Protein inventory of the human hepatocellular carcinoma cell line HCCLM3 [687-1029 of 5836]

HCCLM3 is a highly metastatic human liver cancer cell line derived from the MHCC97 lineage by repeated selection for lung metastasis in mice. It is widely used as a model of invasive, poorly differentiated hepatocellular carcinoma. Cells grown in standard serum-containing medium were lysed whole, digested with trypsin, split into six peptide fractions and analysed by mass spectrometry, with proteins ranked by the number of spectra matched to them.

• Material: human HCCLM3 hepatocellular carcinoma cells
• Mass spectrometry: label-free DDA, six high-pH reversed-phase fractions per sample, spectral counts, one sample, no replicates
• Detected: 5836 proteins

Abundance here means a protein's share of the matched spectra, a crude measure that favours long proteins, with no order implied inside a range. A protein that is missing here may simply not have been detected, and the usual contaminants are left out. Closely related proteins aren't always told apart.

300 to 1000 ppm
gene name	accession	name
ADSS2	P30520	Adenylosuccinate synthetase isozyme 2
ARHGAP17	Q68EM7	Rho GTPase-activating protein 17
ATXN2L	Q8WWM7	Ataxin-2-like protein
BAIAP2L1	Q9UHR4	BAR/IMD domain-containing adapter protein 2-like 1
CAPZA2	P47755	F-actin-capping protein subunit alpha-2
CDK1	P06493	Cyclin-dependent kinase 1
COL6A1	P12109	Collagen alpha-1(VI) chain
CPOX	P36551	Oxygen-dependent coproporphyrinogen-III oxidase, mitochondrial
CRYZ	Q08257	Quinone oxidoreductase
CTNNB1	P35222	Catenin beta-1
DDX18	Q9NVP1	ATP-dependent RNA helicase DDX18
DDX42	Q86XP3	ATP-dependent RNA helicase DDX42
EIF2A	Q9BY44	Eukaryotic translation initiation factor 2A
EIF2S2	P20042	Eukaryotic translation initiation factor 2 subunit 2
EIF3M	Q7L2H7	Eukaryotic translation initiation factor 3 subunit M
EIF6	P56537	Eukaryotic translation initiation factor 6
ELOC	Q15369	Elongin-C
EMC1	Q8N766	ER membrane protein complex subunit 1
EPS8	Q12929	Epidermal growth factor receptor kinase substrate 8
ERO1A	Q96HE7	ERO1-like protein alpha
ESYT2	A0FGR8	Extended synaptotagmin-2
FH	P07954	Fumarate hydratase, mitochondrial
FSCN1	Q16658	Fascin
GLS	O94925	Glutaminase kidney isoform, mitochondrial
HECTD1	Q9ULT8	E3 ubiquitin-protein ligase HECTD1
HSPA4L	O95757	Heat shock 70 kDa protein 4L
HTATIP2	Q9BUP3	Protein HTATIP2
IFI16	Q16666	Gamma-interferon-inducible protein 16
LACTB2	Q53H82	Endoribonuclease LACTB2
LAMB1	P07942	Laminin subunit beta-1
MAPK1	P28482	Mitogen-activated protein kinase 1
MAT2A	P31153	S-adenosylmethionine synthase isoform type-2
MEPCE	Q7L2J0	7SK snRNA methylphosphate capping enzyme
MYO18A	Q92614	Unconventional myosin-XVIIIa
NCKAP1	Q9Y2A7	Nck-associated protein 1
NPLOC4	Q8TAT6	Nuclear protein localization protein 4 homolog
NUP188	Q5SRE5	Nucleoporin NUP188
PARP4	Q9UKK3	Protein mono-ADP-ribosyltransferase PARP4
PFKL	P17858	ATP-dependent 6-phosphofructokinase, liver type
PNP	P00491	Purine nucleoside phosphorylase
PNPT1	Q8TCS8	Polyribonucleotide nucleotidyltransferase 1, mitochondrial
PRPF19	Q9UMS4	Pre-mRNA-processing factor 19
PSMD5	Q16401	26S proteasome non-ATPase regulatory subunit 5
PTGES3	Q15185	Prostaglandin E synthase 3
PTPN23	Q9H3S7	Tyrosine-protein phosphatase non-receptor type 23
PUS7	Q96PZ0	Pseudouridylate synthase 7 homolog
RPL13	P26373	Large ribosomal subunit protein eL13
RPL17	P18621	Large ribosomal subunit protein uL22
RPL21	P46778	Large ribosomal subunit protein eL21
RPL27	P61353	Large ribosomal subunit protein eL27
RPL30	P62888	Large ribosomal subunit protein eL30
RPL6	Q02878	Large ribosomal subunit protein eL6
RPS18	P62269	Small ribosomal subunit protein uS13
RPS6KA3	P51812	Ribosomal protein S6 kinase alpha-3
SAFB2	Q14151	Scaffold attachment factor B2
SART3	Q15020	Spliceosome associated factor 3, U4/U6 recycling protein
TBCD	Q9BTW9	Tubulin-specific chaperone D
TPT1	P13693	Translationally-controlled tumor protein
TUBB3	Q13509	Tubulin beta-3 chain
TXNDC5	Q8NBS9	Thioredoxin domain-containing protein 5
UGT1A6	P19224	UDP-glucuronosyltransferase 1A6
UQCRC1	P31930	Cytochrome b-c1 complex subunit 1, mitochondrial
USP15	Q9Y4E8	Ubiquitin carboxyl-terminal hydrolase 15
USP5	P45974	Ubiquitin carboxyl-terminal hydrolase 5
VCPIP1	Q96JH7	Deubiquitinating protein VCPIP1
WBP11	Q9Y2W2	WW domain-binding protein 11
XPO5	Q9HAV4	Exportin-5
XPO7	Q9UIA9	Exportin-7

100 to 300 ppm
symbol	protein id	description
ABCF1	Q8NE71	ATP-binding cassette sub-family F member 1
ABCF2	Q9UG63	ATP-binding cassette sub-family F member 2
ACAD9	Q9H845	Complex I assembly factor ACAD9, mitochondrial
ACBD3	Q9H3P7	Golgi resident protein GCP60
ACIN1	Q9UKV3	Apoptotic chromatin condensation inducer in the nucleus
ACSL1	P33121	Long-chain-fatty-acid--CoA ligase 1
ADAM10	O14672	Disintegrin and metalloproteinase domain-containing protein 10
ADH5	P11766	Alcohol dehydrogenase class-3
ADNP	Q9H2P0	Activity-dependent neuroprotector homeobox protein
AGL	P35573	Glycogen debranching enzyme
AHCTF1	Q8WYP5	Protein ELYS
AHCYL1	O43865	S-adenosylhomocysteine hydrolase-like protein 1
AIMP2	Q13155	Aminoacyl tRNA synthase complex-interacting multifunctional protein 2
AK2	P54819	Adenylate kinase 2, mitochondrial
AKAP13	Q12802	A-kinase anchor protein 13
AKAP9	Q99996	A-kinase anchor protein 9
ALDH7A1	P49419	Alpha-aminoadipic semialdehyde dehydrogenase
ALDH9A1	P49189	4-trimethylaminobutyraldehyde dehydrogenase
ANP32A	P39687	Acidic leucine-rich nuclear phosphoprotein 32 family member A
ANXA11	P50995	Annexin A11
ANXA7	P20073	Annexin A7
API5	Q9BZZ5	Apoptosis inhibitor 5
ARFGEF2	Q9Y6D5	Brefeldin A-inhibited guanine nucleotide-exchange protein 2
ARHGEF2	Q92974	Rho guanine nucleotide exchange factor 2
ASNS	P08243	Asparagine synthetase [glutamine-hydrolyzing]
ATAD3A	Q9NVI7	ATPase family AAA domain-containing protein 3A
ATP13A1	Q9HD20	Endoplasmic reticulum transmembrane helix translocase
BAIAP2	Q9UQB8	BAR/IMD domain-containing adapter protein 2
BLMH	Q13867	Bleomycin hydrolase
BPNT1	O95861	3'(2'),5'-bisphosphate nucleotidase 1
BSG	P35613	Basigin
CAT	P04040	Catalase
CAV1	Q03135	Caveolin-1
CAV2	P51636	Caveolin-2
CCAR1	Q8IX12	Cell division cycle and apoptosis regulator protein 1
CCAR2	Q8N163	Cell cycle and apoptosis regulator protein 2
CD109	Q6YHK3	CD109 antigen
CDC42	P60953	Cell division control protein 42 homolog
CDC42BPB	Q9Y5S2	Serine/threonine-protein kinase MRCK beta
CDC5L	Q99459	Cell division cycle 5-like protein
CDKN2AIP	Q9NXV6	CDKN2A-interacting protein
CEBPZ	Q03701	CCAAT/enhancer-binding protein zeta
CEMIP2	Q9UHN6	Cell surface hyaluronidase CEMIP2
CHD1L	Q86WJ1	Chromodomain-helicase-DNA-binding protein 1-like
CHORDC1	Q9UHD1	Cysteine and histidine-rich domain-containing protein 1
CLNS1A	P54105	Methylosome subunit pICln
CMAS	Q8NFW8	N-acylneuraminate cytidylyltransferase
COG7	P83436	Conserved oligomeric Golgi complex subunit 7
COLGALT1	Q8NBJ5	Procollagen galactosyltransferase 1
CORO1B	Q9BR76	Coronin-1B
CPD	O75976	Carboxypeptidase D
CPNE1	Q99829	Copine-1
CPT1A	P50416	Carnitine O-palmitoyltransferase 1, liver isoform
CSTB	P04080	Cystatin-B
CTTN	Q14247	Src substrate cortactin
CUL3	Q13618	Cullin-3
CYB5R3	P00387	NADH-cytochrome b5 reductase 3
CYP27A1	Q02318	Sterol 26-hydroxylase, mitochondrial
DARS2	Q6PI48	Aspartate--tRNA ligase, mitochondrial
DBN1	Q16643	Drebrin
DDX39B	Q13838	Spliceosome RNA helicase DDX39B
DHRS9	Q9BPW9	Dehydrogenase/reductase SDR family member 9
DNAAF5	Q86Y56	Dynein axonemal assembly factor 5
DOCK11	Q5JSL3	Dedicator of cytokinesis protein 11
DPP4	P27487	Dipeptidyl peptidase 4
DPP9	Q86TI2	Dipeptidyl peptidase 9
DSG2	Q14126	Desmoglein-2
DYNLL1	P63167	Dynein light chain 1, cytoplasmic
EDC4	Q6P2E9	Enhancer of mRNA-decapping protein 4
EHBP1	Q8NDI1	EH domain-binding protein 1
EIF2B1	Q14232	Translation initiation factor eIF2B subunit alpha
EIF2S1	P05198	Eukaryotic translation initiation factor 2 subunit 1
ELAC2	Q9BQ52	Zinc phosphodiesterase ELAC protein 2
ELP1	O95163	Elongator complex protein 1
ENAH	Q8N8S7	Protein enabled homolog
EPB41L2	O43491	Band 4.1-like protein 2
EPS15L1	Q9UBC2	Epidermal growth factor receptor substrate 15-like 1
ETF1	P62495	Eukaryotic peptide chain release factor subunit 1
ETFA	P13804	Electron transfer flavoprotein subunit alpha, mitochondrial
ETFDH	Q16134	Electron transfer flavoprotein-ubiquinone oxidoreductase, mitochondrial
EXOC4	Q96A65	Exocyst complex component 4
FMR1	Q06787	Fragile X messenger ribonucleoprotein 1
FUBP3	Q96I24	Far upstream element-binding protein 3
FXR1	P51114	RNA-binding protein FXR1
FYCO1	Q9BQS8	FYVE and coiled-coil domain-containing protein 1
GALNT2	Q10471	Polypeptide N-acetylgalactosaminyltransferase 2
GAPVD1	Q14C86	GTPase-activating protein and VPS9 domain-containing protein 1
GBE1	Q04446	1,4-alpha-glucan-branching enzyme
GBF1	Q92538	Golgi-specific brefeldin A-resistance guanine nucleotide exchange factor 1
GDA	Q9Y2T3	Guanine deaminase
GDI1	P31150	Rab GDP dissociation inhibitor alpha
GNAI2	P04899	Guanine nucleotide-binding protein G(i) subunit alpha-2
GRHPR	Q9UBQ7	Glyoxylate reductase/hydroxypyruvate reductase
GSN	P06396	Gelsolin
GSS	P48637	Glutathione synthetase
GSTK1	Q9Y2Q3	Glutathione S-transferase kappa 1
GSTM3	P21266	Glutathione S-transferase Mu 3
GTF3C1	Q12789	General transcription factor 3C polypeptide 1
GTF3C4	Q9UKN8	General transcription factor 3C polypeptide 4
GTPBP4	Q9BZE4	GTP-binding protein 4
HDAC1	Q13547	Histone deacetylase 1
HIBADH	P31937	3-hydroxyisobutyrate dehydrogenase, mitochondrial
HNRNPH3	P31942	Heterogeneous nuclear ribonucleoprotein H3
HNRNPUL2	Q1KMD3	Heterogeneous nuclear ribonucleoprotein U-like protein 2
HSPE1	P61604	10 kDa heat shock protein, mitochondrial
IDH2	P48735	Isocitrate dehydrogenase [NADP], mitochondrial
IGF2BP1	Q9NZI8	Insulin-like growth factor 2 mRNA-binding protein 1
IMPDH1	P20839	Inosine-5'-monophosphate dehydrogenase 1
INTS3	Q68E01	Integrator complex subunit 3
ITGA6	P23229	Integrin alpha-6
ITGAV	P06756	Integrin alpha-V
KHDRBS1	Q07666	KH domain-containing, RNA-binding, signal transduction-associated protein 1
KIF4A	O95239	Chromosome-associated kinesin KIF4A
KPNA2	P52292	Importin subunit alpha-1
LAP3	P28838	Cytosol aminopeptidase
LARP4	Q71RC2	La-related protein 4
LRRC47	Q8N1G4	Leucine-rich repeat-containing protein 47
LRRC59	Q96AG4	Leucine-rich repeat-containing protein 59
LRRFIP1	Q32MZ4	Leucine-rich repeat flightless-interacting protein 1
LSG1	Q9H089	Large subunit GTPase 1 homolog
MAP2K2	P36507	Dual specificity mitogen-activated protein kinase kinase 2
MARCKS	P29966	Myristoylated alanine-rich C-kinase substrate
MCCC2	Q9HCC0	Methylcrotonoyl-CoA carboxylase beta chain, mitochondrial
MON2	Q7Z3U7	Protein MON2 homolog
MPRIP	Q6WCQ1	Myosin phosphatase Rho-interacting protein
MRE11	P49959	Double-strand break repair protein MRE11
MSH2	P43246	DNA mismatch repair protein Msh2
MTCH2	Q9Y6C9	Mitochondrial carrier homolog 2
MYO15B	Q96JP2	Unconventional myosin-XVB
NAA25	Q14CX7	N-alpha-acetyltransferase 25, NatB auxiliary subunit
NACA	Q13765	Nascent polypeptide-associated complex subunit alpha
NAE1	Q13564	NEDD8-activating enzyme E1 regulatory subunit
NAXE	Q8NCW5	NAD(P)H-hydrate epimerase
NCBP1	Q09161	Nuclear cap-binding protein subunit 1
NDUFS1	P28331	NADH-ubiquinone oxidoreductase 75 kDa subunit, mitochondrial
NDUFS2	O75306	NADH dehydrogenase [ubiquinone] iron-sulfur protein 2, mitochondrial
NKRF	O15226	NF-kappa-B-repressing factor
NMT1	P30419	Glycylpeptide N-tetradecanoyltransferase 1
NNT	Q13423	NAD(P) transhydrogenase, mitochondrial
NOP2	P46087	28S rRNA (cytosine(4447)-C(5))-methyltransferase
NOP58	Q9Y2X3	Nucleolar protein 58
NSDHL	Q15738	Sterol-4-alpha-carboxylate 3-dehydrogenase, decarboxylating
NUDC	Q9Y266	Nuclear migration protein nudC
NUP133	Q8WUM0	Nuclear pore complex protein Nup133
NUP160	Q12769	Nuclear pore complex protein Nup160
OSBPL8	Q9BZF1	Oxysterol-binding protein-related protein 8
PABPC4	Q13310	Polyadenylate-binding protein 4
PAFAH1B3	Q15102	Platelet-activating factor acetylhydrolase IB subunit alpha1
PAPSS1	O43252	Bifunctional 3'-phosphoadenosine 5'-phosphosulfate synthase 1
PCM1	Q15154	Pericentriolar material 1 protein
PCNA	P12004	Proliferating cell nuclear antigen
PDIA6	Q15084	Protein disulfide-isomerase A6
PDLIM5	Q96HC4	PDZ and LIM domain protein 5
PDXDC1	Q6P996	Pyridoxal-dependent decarboxylase domain-containing protein 1
PGLS	O95336	6-phosphogluconolactonase
PHB1	P35232	Prohibitin 1
PICALM	Q13492	Phosphatidylinositol-binding clathrin assembly protein
PLXNB2	O15031	Plexin-B2
POLR2A	P24928	DNA-directed RNA polymerase II subunit RPB1
PPA2	Q9H2U2	Inorganic pyrophosphatase 2, mitochondrial
PPFIA1	Q13136	Liprin-alpha-1
PPFIBP1	Q86W92	Liprin-beta-1
PPP2CB	P62714	Serine/threonine-protein phosphatase 2A catalytic subunit beta isoform
PPP5C	P53041	Serine/threonine-protein phosphatase 5
PPP6R3	Q5H9R7	Serine/threonine-protein phosphatase 6 regulatory subunit 3
PREP	P48147	Prolyl endopeptidase
PRMT5	O14744	Protein arginine N-methyltransferase 5
PRPF4	O43172	U4/U6 small nuclear ribonucleoprotein Prp4
PRPS2	P11908	Ribose-phosphate pyrophosphokinase 2
PSAT1	Q9Y617	Phosphoserine aminotransferase
PSMA4	P25789	Proteasome subunit alpha type-4
PSMA5	P28066	Proteasome subunit alpha type-5
PSMC6	P62333	26S proteasome regulatory subunit 10B
PSME1	Q06323	Proteasome activator complex subunit 1
PSME2	Q9UL46	Proteasome activator complex subunit 2
PSME3	P61289	Proteasome activator complex subunit 3
PSME4	Q14997	Proteasome activator complex subunit 4
PTK2	Q05397	Focal adhesion kinase 1
PTPN1	P18031	Tyrosine-protein phosphatase non-receptor type 1
PUF60	Q9UHX1	Poly(U)-binding-splicing factor PUF60
PXN	P49023	Paxillin
QSOX2	Q6ZRP7	Sulfhydryl oxidase 2
RAB11B	Q15907	Ras-related protein Rab-11B
RAD21	O60216	Double-strand-break repair protein rad21 homolog
RAI14	Q9P0K7	Ankycorbin
RALB	P11234	Ras-related protein Ral-B
RALY	Q9UKM9	RNA-binding protein Raly
RBM14	Q96PK6	RNA-binding protein 14
RCC2	Q9P258	Protein RCC2
REPIN1	Q9BWE0	DNA-binding protein REPIN1
RIF1	Q5UIP0	Telomere-associated protein RIF1
RNPEP	Q9H4A4	Aminopeptidase B
RPA1	P27694	Replication protein A 70 kDa DNA-binding subunit
RPAP3	Q9H6T3	RNA polymerase II-associated protein 3
RPL12	P30050	Large ribosomal subunit protein uL11
RPL18	Q07020	Large ribosomal subunit protein eL18
RPL23	P62829	Large ribosomal subunit protein uL14
RPLP2	P05387	Large ribosomal subunit protein P2
RPS10	P46783	Small ribosomal subunit protein eS10
RPS11	P62280	Small ribosomal subunit protein uS17
RPS12	P25398	Small ribosomal subunit protein eS12
RPS15	P62841	Small ribosomal subunit protein uS19
RPS19	P39019	Small ribosomal subunit protein eS19
RPS26	P62854	Small ribosomal subunit protein eS26
RPS7	P62081	Small ribosomal subunit protein eS7
RRM1	P23921	Ribonucleoside-diphosphate reductase large subunit
RRP12	Q5JTH9	RRP12-like protein
RSL1D1	O76021	Ribosomal L1 domain-containing protein 1
SACM1L	Q9NTJ5	Phosphatidylinositol-3-phosphatase SAC1
SAE1	Q9UBE0	SUMO-activating enzyme subunit 1
SARS1	P49591	Serine--tRNA ligase, cytoplasmic
SART1	O43290	U4/U6.U5 tri-snRNP-associated protein 1
SCIN	Q9Y6U3	Scinderin
SCRIB	Q14160	Protein scribble homolog
SEPTIN2	Q15019	Septin-2
SERPINB1	P30740	Leukocyte elastase inhibitor
SERPINB6	P35237	Serpin B6
SET	Q01105	Protein SET
SFN	P31947	14-3-3 protein sigma
SLC12A7	Q9Y666	Solute carrier family 12 member 7
SLC25A10	Q9UBX3	Mitochondrial dicarboxylate carrier
SMARCA4	P51532	SWI/SNF-related matrix-associated actin-dependent regulator of chromatin subfamily A member 4
SMARCC2	Q8TAQ2	SWI/SNF complex subunit SMARCC2
SMS	P52788	Spermine synthase
SNRNP70	P08621	U1 small nuclear ribonucleoprotein 70 kDa
SNX2	O60749	Sorting nexin-2
SORD	Q00796	Sorbitol dehydrogenase
SRM	P19623	Spermidine synthase
SRRM1	Q8IYB3	Serine/arginine repetitive matrix protein 1
SRRT	Q9BXP5	Serrate RNA effector molecule homolog
STAT3	P40763	Signal transducer and activator of transcription 3
STAU1	O95793	Double-stranded RNA-binding protein Staufen homolog 1
STIM1	Q13586	Stromal interaction molecule 1
SULT1C2	O00338	Sulfotransferase 1C2
SUPT5H	O00267	Transcription elongation factor SPT5
SUPT6H	Q7KZ85	Transcription elongation factor SPT6
SWAP70	Q9UH65	Switch-associated protein 70
SYMPK	Q92797	Symplekin
SYPL1	Q16563	Synaptophysin-like protein 1
TCEA1	P23193	Transcription elongation factor A protein 1
TCERG1	O14776	Transcription elongation regulator 1
THOP1	P52888	Thimet oligopeptidase
THUMPD1	Q9NXG2	THUMP domain-containing protein 1
TMEM258	P61165	Dolichyl-diphosphooligosaccharide--protein glycosyltransferase subunit TMEM258
TNFAIP2	Q03169	Tumor necrosis factor alpha-induced protein 2
TNPO3	Q9Y5L0	Transportin-3
TNS3	Q68CZ2	Tensin-3
TOP2B	Q02880	DNA topoisomerase 2-beta
TPD52L2	O43399	Tumor protein D54
TPM3	P06753	Tropomyosin alpha-3 chain
TRIM47	Q96LD4	E3 ubiquitin-protein ligase TRIM47
TRIP11	Q15643	Thyroid receptor-interacting protein 11
TRIP6	Q15654	Thyroid receptor-interacting protein 6
TRMT10C	Q7L0Y3	tRNA methyltransferase 10 homolog C
TSR1	Q2NL82	Pre-rRNA-processing protein TSR1 homolog
TUBB2A	Q13885	Tubulin beta-2A chain
TWF2	Q6IBS0	Twinfilin-2
UGT1A1	P22309	UDP-glucuronosyltransferase 1A1
UMPS	P11172	Uridine 5'-monophosphate synthase
URB1	O60287	Nucleolar pre-ribosomal-associated protein 1
USP10	Q14694	Ubiquitin carboxyl-terminal hydrolase 10
USP24	Q9UPU5	Ubiquitin carboxyl-terminal hydrolase 24
USP47	Q96K76	Ubiquitin carboxyl-terminal hydrolase 47
UTP20	O75691	Small subunit processome component 20 homolog
VASP	P50552	Vasodilator-stimulated phosphoprotein
WASHC2C	Q9Y4E1	WASH complex subunit 2C
WASHC4	Q2M389	WASH complex subunit 4
WDR3	Q9UNX4	WD repeat-containing protein 3
XPNPEP1	Q9NQW7	Xaa-Pro aminopeptidase 1
XPOT	O43592	Exportin-T
YWHAB	P31946	14-3-3 protein beta/alpha
YWHAH	Q04917	14-3-3 protein eta
YWHAQ	P27348	14-3-3 protein theta
ZFR	Q96KR1	Zinc finger RNA-binding protein
ZMYND8	Q9ULU4	MYND-type zinc finger-containing chromatin reader ZMYND8